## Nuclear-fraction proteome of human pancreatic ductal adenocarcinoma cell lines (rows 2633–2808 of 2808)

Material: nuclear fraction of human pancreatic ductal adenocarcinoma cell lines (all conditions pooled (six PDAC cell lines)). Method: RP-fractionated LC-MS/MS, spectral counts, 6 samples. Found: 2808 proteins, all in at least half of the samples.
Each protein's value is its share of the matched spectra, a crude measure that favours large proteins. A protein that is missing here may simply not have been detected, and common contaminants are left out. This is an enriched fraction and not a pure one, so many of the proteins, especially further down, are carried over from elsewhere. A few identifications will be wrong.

2633. MED14; 15 ppm, seen in 3 of 6
2634. MAD2L1; 15 ppm, seen in 3 of 6
2635. ERC1; 15 ppm, seen in 3 of 6
2636. ENAH; 15 ppm, seen in 3 of 6
2637. NAA10; 15 ppm, seen in 3 of 6
2638. AKAP8L; 15 ppm, seen in 3 of 6
2639. SCEL; 15 ppm, seen in 3 of 6
2640. KRI1; 15 ppm, seen in 3 of 6
2641. KIF5C; 15 ppm, seen in 3 of 6
2642. GALE; 15 ppm, seen in 3 of 6
2643. TMT1A; 15 ppm, seen in 3 of 6
2644. PTPN6; 14 ppm, seen in 4 of 6
2645. TIMM44; 14 ppm, seen in 3 of 6
2646. ASB15; 14 ppm, seen in 3 of 6
2647. IFIT3; 14 ppm, seen in 3 of 6
2648. C6orf47; 14 ppm, seen in 3 of 6
2649. ADGRG1; 14 ppm, seen in 3 of 6
2650. HACD2; 14 ppm, seen in 3 of 6
2651. PPP1R21; 14 ppm, seen in 3 of 6
2652. EIF2B1; 14 ppm, seen in 3 of 6
2653. ASAH1; 14 ppm, seen in 3 of 6
2654. BLVRA; 14 ppm, seen in 3 of 6
2655. UFD1; 14 ppm, seen in 4 of 6
2656. EXOC5; 14 ppm, seen in 4 of 6
2657. COA1; 14 ppm, seen in 4 of 6
2658. GLE1; 14 ppm, seen in 3 of 6
2659. MED28; 14 ppm, seen in 3 of 6
2660. MOB1B; 14 ppm, seen in 3 of 6
2661. SCAF11; 14 ppm, seen in 3 of 6
2662. NDUFAF4; 14 ppm, seen in 3 of 6
2663. MED16; 14 ppm, seen in 3 of 6
2664. KMT2A; 14 ppm, seen in 3 of 6
2665. TM9SF2; 14 ppm, seen in 3 of 6
2666. DECR2; 14 ppm, seen in 3 of 6
2667. RBMS2; 14 ppm, seen in 3 of 6
2668. AARS2; 14 ppm, seen in 3 of 6
2669. MYO1D; 14 ppm, seen in 4 of 6
2670. ELAC2; 14 ppm, seen in 4 of 6
2671. UCHL3; 14 ppm, seen in 4 of 6
2672. IDH3G; 14 ppm, seen in 3 of 6
2673. RAB22A; 14 ppm, seen in 3 of 6
2674. APP; 14 ppm, seen in 3 of 6
2675. SDE2; 14 ppm, seen in 3 of 6
2676. PRSS23; 14 ppm, seen in 3 of 6
2677. CD99; 14 ppm, seen in 3 of 6
2678. SLC44A2; 14 ppm, seen in 3 of 6
2679. SLC39A9; 14 ppm, seen in 3 of 6
2680. C11orf98; 14 ppm, seen in 3 of 6
2681. ROCK2; 14 ppm, seen in 4 of 6
2682. TRIOBP; 14 ppm, seen in 4 of 6
2683. SMARCAL1; 14 ppm, seen in 4 of 6
2684. PHF5A; 14 ppm, seen in 4 of 6
2685. SEC24D; 14 ppm, seen in 3 of 6
2686. PPP5C; 14 ppm, seen in 3 of 6
2687. TRMT1; 14 ppm, seen in 3 of 6
2688. EML2; 13 ppm, seen in 3 of 6
2689. SYTL4; 13 ppm, seen in 3 of 6
2690. LTN1; 13 ppm, seen in 3 of 6
2691. NCOA6; 13 ppm, seen in 3 of 6
2692. DOCK1; 13 ppm, seen in 3 of 6
2693. CAD; 13 ppm, seen in 3 of 6
2694. EXD2; 13 ppm, seen in 3 of 6
2695. PPP1R9B; 13 ppm, seen in 3 of 6
2696. USP11; 13 ppm, seen in 3 of 6
2697. NUDT16L1; 13 ppm, seen in 3 of 6
2698. SPINDOC; 13 ppm, seen in 3 of 6
2699. MTARC2; 13 ppm, seen in 3 of 6
2700. MEAK7; 13 ppm, seen in 3 of 6
2701. NMD3; 13 ppm, seen in 3 of 6
2702. ZNF638; 13 ppm, seen in 3 of 6
2703. IQGAP3; 13 ppm, seen in 3 of 6
2704. MTM1; 13 ppm, seen in 3 of 6
2705. TRIM16; 13 ppm, seen in 3 of 6
2706. CCDC86; 13 ppm, seen in 3 of 6
2707. ACOT13; 13 ppm, seen in 3 of 6
2708. ADAM9; 13 ppm, seen in 3 of 6
2709. GABPA; 13 ppm, seen in 3 of 6
2710. TNFRSF11B; 13 ppm, seen in 3 of 6
2711. MED1; 12 ppm, seen in 3 of 6
2712. CYBC1; 12 ppm, seen in 3 of 6
2713. POLR1C; 12 ppm, seen in 3 of 6
2714. IBA57; 12 ppm, seen in 3 of 6
2715. AGPAT1; 12 ppm, seen in 3 of 6
2716. RPS21; 12 ppm, seen in 3 of 6
2717. NOL9; 11 ppm, seen in 3 of 6
2718. TENT4B; 11 ppm, seen in 3 of 6
2719. NCAPH2; 11 ppm, seen in 3 of 6
2720. PRC1; 11 ppm, seen in 3 of 6
2721. DAG1; 11 ppm, seen in 3 of 6
2722. KIF4A; 11 ppm, seen in 3 of 6
2723. FNDC1; 11 ppm, seen in 3 of 6
2724. CRAT; 11 ppm, seen in 3 of 6
2725. SLFN13; 11 ppm, seen in 3 of 6
2726. UBR4; 11 ppm, seen in 3 of 6
2727. ARHGAP29; 11 ppm, seen in 3 of 6
2728. NAT14; 11 ppm, seen in 3 of 6
2729. C1orf174; 11 ppm, seen in 3 of 6
2730. TCIRG1; 11 ppm, seen in 3 of 6
2731. QDPR; 11 ppm, seen in 3 of 6
2732. PRSS1; 11 ppm, seen in 3 of 6
2733. RBM45; 11 ppm, seen in 3 of 6
2734. URI1; 11 ppm, seen in 3 of 6
2735. CEP41; 11 ppm, seen in 3 of 6
2736. SENP3; 11 ppm, seen in 3 of 6
2737. MEIS1; 11 ppm, seen in 3 of 6
2738. SCAF4; 11 ppm, seen in 3 of 6
2739. ZNF346; 11 ppm, seen in 3 of 6
2740. ARID4A; 11 ppm, seen in 3 of 6
2741. SLC25A46; 11 ppm, seen in 3 of 6
2742. VPS72; 11 ppm, seen in 3 of 6
2743. MLPH; 11 ppm, seen in 3 of 6
2744. BMS1; 11 ppm, seen in 3 of 6
2745. SEC23B; 11 ppm, seen in 3 of 6
2746. VPS33A; 11 ppm, seen in 3 of 6
2747. CFAP54; 11 ppm, seen in 3 of 6
2748. PRKAA1; 11 ppm, seen in 3 of 6
2749. DMAC2L; 11 ppm, seen in 3 of 6
2750. SDF2; 10 ppm, seen in 3 of 6
2751. TAF4; 10 ppm, seen in 3 of 6
2752. NSL1; 10 ppm, seen in 3 of 6
2753. PEX19; 10 ppm, seen in 3 of 6
2754. SEC24B; 10 ppm, seen in 3 of 6
2755. KCNN4; 10 ppm, seen in 3 of 6
2756. PTCD1; 10 ppm, seen in 3 of 6
2757. ANO6; 10 ppm, seen in 3 of 6
2758. PNPLA8; 10 ppm, seen in 3 of 6
2759. TIMM29; 10 ppm, seen in 3 of 6
2760. DOCK7; 10 ppm, seen in 3 of 6
2761. CFB; 10 ppm, seen in 3 of 6
2762. TBL3; 9.5 ppm, seen in 3 of 6
2763. ALOX5; 9.5 ppm, seen in 3 of 6
2764. UHRF2; 9.5 ppm, seen in 3 of 6
2765. NSD1; 9.5 ppm, seen in 3 of 6
2766. PCCA; 9.5 ppm, seen in 3 of 6
2767. SHMT1; 9.5 ppm, seen in 3 of 6
2768. DCAF1; 9.5 ppm, seen in 3 of 6
2769. RGS10; 9.3 ppm, seen in 3 of 6
2770. BOD1L1; 9.3 ppm, seen in 3 of 6
2771. SKIC2; 9.3 ppm, seen in 3 of 6
2772. NSD2; 9.3 ppm, seen in 3 of 6
2773. MYL6B; 9.3 ppm, seen in 3 of 6
2774. NOL4L; 9.3 ppm, seen in 3 of 6
2775. MAPRE3; 9.3 ppm, seen in 3 of 6
2776. NRBP1; 9.3 ppm, seen in 3 of 6
2777. TINAGL1; 9.3 ppm, seen in 3 of 6
2778. BLMH; 9.3 ppm, seen in 3 of 6
2779. BNIP1; 9.3 ppm, seen in 3 of 6
2780. NLN; 9.3 ppm, seen in 3 of 6
2781. MVD; 9.3 ppm, seen in 3 of 6
2782. BCAT1; 9.3 ppm, seen in 3 of 6
2783. SLC35F6; 9.3 ppm, seen in 3 of 6
2784. FANCD2; 9.3 ppm, seen in 3 of 6
2785. PTPA; 9.3 ppm, seen in 3 of 6
2786. CTSZ; 9.3 ppm, seen in 3 of 6
2787. ARHGAP18; 9.3 ppm, seen in 3 of 6
2788. MTIF3; 9.3 ppm, seen in 3 of 6
2789. NOL10; 8.8 ppm, seen in 3 of 6
2790. CBFB; 8.8 ppm, seen in 3 of 6
2791. TCF7; 8.8 ppm, seen in 3 of 6
2792. NAE1; 8.8 ppm, seen in 3 of 6
2793. POLD2; 8.8 ppm, seen in 3 of 6
2794. MAN1A1; 8.8 ppm, seen in 3 of 6
2795. AKAP12; 8.8 ppm, seen in 3 of 6
2796. FNDC3A; 8.8 ppm, seen in 3 of 6
2797. HMOX1; 8.7 ppm, seen in 3 of 6
2798. EDC4; 8.7 ppm, seen in 3 of 6
2799. POLDIP2; 8.7 ppm, seen in 3 of 6
2800. VPS4B; 8.7 ppm, seen in 3 of 6
2801. UBA7; 8.7 ppm, seen in 3 of 6
2802. TBCE; 8.7 ppm, seen in 3 of 6
2803. KIF20B; 8.5 ppm, seen in 3 of 6
2804. IFIT5; 8.5 ppm, seen in 3 of 6
2805. MAT2A; 8.5 ppm, seen in 3 of 6
2806. GSS; 8.5 ppm, seen in 3 of 6
2807. TRIP13; 8.5 ppm, seen in 3 of 6
2808. LY75; 8.5 ppm, seen in 3 of 6